Proteins in the leaf apoplastic fluid of grapevine (Vitis vinifera) [1-138 of 277]

The apoplast is the space outside the plant plasma membrane, including the cell wall, where secreted enzymes remodel the wall and take part in defence. Apoplastic fluid was recovered from young, fully expanded grapevine leaves by vacuum infiltration followed by gentle centrifugation, a method meant to wash out extracellular contents without breaking cells. Leaves came from two cultivars, 'Trincadeira' and 'Regent', and the data from both are combined here.

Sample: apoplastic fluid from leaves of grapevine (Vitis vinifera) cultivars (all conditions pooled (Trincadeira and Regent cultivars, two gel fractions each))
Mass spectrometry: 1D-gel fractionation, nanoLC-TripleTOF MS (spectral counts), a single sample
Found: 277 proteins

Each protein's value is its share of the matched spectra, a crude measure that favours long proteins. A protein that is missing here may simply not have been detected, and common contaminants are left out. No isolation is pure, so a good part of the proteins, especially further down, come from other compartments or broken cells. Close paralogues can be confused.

rank	gene	description	amount (%)
1	VIT_13s0019g02490	Cucumisin	3.7
2	Xyl2_1	Beta-xylosidase/alpha-L-arabinofuranosidase 2	3
3	VitviT2T_015637	FAD-binding PCMH-type domain-containing protein	1.7
4	VitviT2T_000272	Alpha-xylosidase 1	1.7
5	VitviT2T_020228	Peptidase A1 domain-containing protein	1.7
6	VvCHDp000181_0	Aspartyl protease family protein	1.7
7	VitviT2T_002867	Pectin acetylesterase	1.5
8	VitviT2T_027926	CO(2)-response secreted protease	1.4
9	GSVIVT00037159001_7	Peroxidase	1.4
10	VITISV_003756	FAD-binding PCMH-type domain-containing protein	1.3
11	A0A438EDM0	Beta-glucosidase 44	1.3
12	VIT_06s0004g03020	Beta-galactosidase	1.2
13	VitviT2T_016823	GH18 domain-containing protein	1.2
14	VIT_14s0068g01110	Alpha-mannosidase	1.2
15	AED3_3	Aspartyl protease AED3	1.1
16	VvCHDp000349_0	Putative aspartyl protease	0.98
17	VitviT2T_015009	Beta-galactosidase	0.96
18	PNC1_12	Peroxidase	0.93
19	VITISV_040172	DUF7705 domain-containing protein	0.91
20	VitviT2T_010543	Beta-hexosaminidase	0.91
21	VIT_11s0016g00290	Pectinesterase	0.91
22	Bp10_0	L-ascorbate oxidase-like	0.89
23	VvCHDp000181_15	Aspartyl protease family protein	0.87
24	HRPN_0	Peroxidase	0.87
25	VIT_07s0031g02480	Beta-galactosidase	0.87
26	BSP_2	Basic secretory protease	0.84
27	VitviT2T_010913	Peroxidase	0.84
28	TBL41_3	Protein trichome birefringence-like 41	0.84
29	chit1b	Chitinase	0.82
30	VitviT2T_002049	Thaumatin-like protein	0.82
31	VitviT2T_005909	Pectinesterase inhibitor domain-containing protein	0.8
32	PME40_1	Pectinesterase	0.8
33	VIT_13s0019g01180	glucan endo-1,3-beta-D-glucosidase	0.77
34	SBT1.7_12	Subtilisin-like protease SBT1.7	0.75
35	VIT_16s0050g02220	chitinase	0.73
36	CK203_038973	Alpha-L-arabinofuranosidase B arabinose-binding domain-containing protein	0.73
37	PME35_1	Pectinesterase	0.73
38	E13A_1	glucan endo-1,3-beta-D-glucosidase	0.71
39	VvCHDh000523_7	GDSL esterase/lipase	0.68
40	APG_2	GDSL esterase/lipase APG	0.68
41	exgA_1	Putative glucan 1,3-beta-glucosidase A	0.66
42	VitviT2T_011562	Fibronectin type III-like domain-containing protein	0.64
43	VitviT2T_025595	Alpha-mannosidase	0.64
44	VIT_13s0064g01660	Beta-glucosidase 13	0.62
45	VitviT2T_001699	Polygalacturonase	0.62
46	VIT_12s0059g02590	Gnk2-homologous domain-containing protein	0.62
47	VITISV_038549	Heparanase-like protein 3	0.62
48	GSVIVT00023967001	Peroxidase 4	0.62
49	VIT_11s0016g05280	peroxidase	0.62
50	SCPL35_3	Carboxypeptidase	0.59
51	VIT_00s0895g00010	Uncharacterized protein	0.57
52	AGAL_0	Alpha-galactosidase	0.57
53	VIT_10s0071g00940	Prolyl endopeptidase	0.55
54	VitviT2T_023811	GDSL esterase/lipase	0.55
55	NLTP2_0	Non-specific lipid-transfer protein	0.52
56	VitviT2T_000607	Alpha-galactosidase	0.52
57	PRXQ	Peroxiredoxin Q, chloroplastic	0.52
58	A0A438EPM2	Alpha-L-fucosidase 2	0.52
59	VitviT2T_012029	Carboxypeptidase	0.5
60	VIT_07s0129g00490	Subtilisin-like protease SBT1.7	0.5
61	VIT_03s0038g02000	Amidase domain-containing protein	0.48
62	VIT_06s0061g00120_7	glucan endo-1,3-beta-D-glucosidase	0.48
63	CHI2	Chalcone--flavanone isomerase 2	0.46
64	GNS1_6	glucan endo-1,3-beta-D-glucosidase	0.46
65	BXL5_5	Putative beta-D-xylosidase 5	0.46
66	VitviT2T_027185	Fibronectin type III-like domain-containing protein	0.46
67	VitviT2T_011917	Non-specific lipid-transfer protein	0.43
68	VitviT2T_001787	Polygalacturonase	0.43
69	CHI3_0	Chalcone-flavonone isomerase family protein	0.41
70	VitviT2T_000615	GDSL esterase/lipase	0.41
71	VitviT2T_020551	DUF642 domain-containing protein	0.39
72	VvCHDp000772_2	GDSL esterase/lipase	0.39
73	VitviT2T_001625	Heme-binding protein 2	0.36
74	VvCHDp000872_3	GDSL esterase/lipase	0.36
75	BXL1_1	Beta-D-xylosidase 1	0.36
76	VIT_06s0061g01010	Lysosomal Pro-X carboxypeptidase	0.36
77	VitviT2T_010461	Carboxypeptidase	0.36
78	VvCHDp001098_0	Heparanase-like protein 1	0.36
79	VITISV_002311	Mannosylglycoprotein endo-beta-mannosidase	0.36
80	PNC1_23	Peroxidase	0.34
81	VitviT2T_027082	Esterase	0.34
82	VitviT2T_023487	Bifunctional inhibitor/plant lipid transfer protein/seed storage helical domain-containing protein	0.34
83	VitviT2T_012530	Carbonic anhydrase	0.34
84	VitviT2T_027985	Carboxypeptidase	0.34
85	nep2_1	Aspartic proteinase nepenthesin-2	0.34
86	AOR_3	NADPH-dependent alkenal/one oxidoreductase, chloroplastic	0.34
87	VITISV_038998	Plastocyanin	0.32
88	VIT_16s0050g01110	Polygalacturonase	0.32
89	VitviT2T_000721	Amine oxidase domain-containing protein	0.32
90	VitviT2T_003515	Alpha-amylase	0.32
91	VitviT2T_016286	Germin-like protein	0.32
92	VIT_06s0004g03840	GH18 domain-containing protein	0.32
93	VITISV_043773	alpha-glucosidase	0.3
94	VITISV_040416	alpha-mannosidase	0.3
95	CUCM1_21	Cucumisin	0.3
96	VIT_14s0060g00120	Germin-like protein	0.3
97	VIT_18s0001g06850	Peroxidase	0.3
98	VitviT2T_018343	Fibronectin type III-like domain-containing protein	0.3
99	VitviT2T_021065	Kinesin-like protein	0.3
100	APS1_19	Acid phosphatase 1	0.3
101	MAN6_2	mannan endo-1,4-beta-mannosidase	0.3
102	Cht5_1	chitinase	0.3
103	VitviT2T_012028	Carboxypeptidase	0.3
104	Tl1	Putative thaumatin-like protein	0.27
105	VIT_14s0108g00110	Carboxypeptidase	0.27
106	VitviT2T_018583	Phytocyanin domain-containing protein	0.27
107	VvCHDp000181_6	Aspartyl protease family protein	0.27
108	VIT_07s0005g02410	Peptidyl-prolyl cis-trans isomerase	0.27
109	XTH7_0	Xyloglucan endotransglucosylase/hydrolase	0.27
110	GSVIVT00026920001	Probable polygalacturonase	0.27
111	VitviT2T_009700	Pectin acetylesterase	0.27
112	AGAL1_0	Alpha-galactosidase	0.27
113	VvCHDp001180_1	GDSL esterase/lipase	0.27
114	VitviT2T_022428	Glutaredoxin domain-containing protein	0.27
115	PME34	Pectinesterase	0.27
116	VitviT2T_017506	Trichome birefringence-like N-terminal domain-containing protein	0.27
117	SBT1.9_11	Subtilisin-like protease SBT1.9	0.27
118	GLOX1_7	Aldehyde oxidase GLOX	0.27
119	VvCHDh001200_0	GDSL esterase/lipase	0.27
120	VIT_05s0062g01160	Pectinesterase	0.25
121	VvCHDh000207_2	GDSL esterase/lipase	0.25
122	VIT_09s0002g00320	Pectinesterase	0.25
123	VitviT2T_015698	Subtilisin-like protease SBT2.2	0.25
124	LRX6_1	Cell wall hydroxyproline-rich glycoprotein	0.25
125	tlp_11	Thaumatin-like protein	0.25
126	VIT_10s0116g01610	L-ascorbate oxidase-like	0.25
127	FLA2_1	Fasciclin-like arabinogalactan protein 2	0.23
128	VvCHDh000399_2	Leucine-rich repeat-containing N-terminal plant-type domain-containing protein	0.23
129	VITISV_020515	Gnk2-homologous domain-containing protein	0.23
130	VitviT2T_016442	glucan endo-1,3-beta-D-glucosidase	0.23
131	VitviT2T_010568	SCP domain-containing protein	0.23
132	SCPL48_1	Carboxypeptidase	0.23
133	TRXH	Thioredoxin H-type	0.23
134	SCPL50_1	Carboxypeptidase	0.23
135	VitviT2T_014719	Cystatin domain-containing protein	0.23
136	VIT_08s0040g00320	non-reducing end alpha-L-arabinofuranosidase	0.23
137	VitviT2T_022600	Aldose 1-epimerase	0.23
138	VIT_16s0098g00970	Uncharacterized protein	0.23

The most abundant proteins are secreted enzymes: the subtilisin-like protease cucumisin and aspartyl proteases, glycosidases acting on wall polysaccharides (beta-xylosidase, alpha-xylosidase, beta-galactosidases, beta-glucosidases), pectinesterases and pectin acetylesterase, and class III peroxidases. Pathogenesis-related proteins such as chitinases, thaumatin-like protein and beta-1,3-glucanases are also prominent, as expected for a compartment that faces pathogens first. Values are each protein's share of total spectral counts in one pooled sample, not absolute amounts.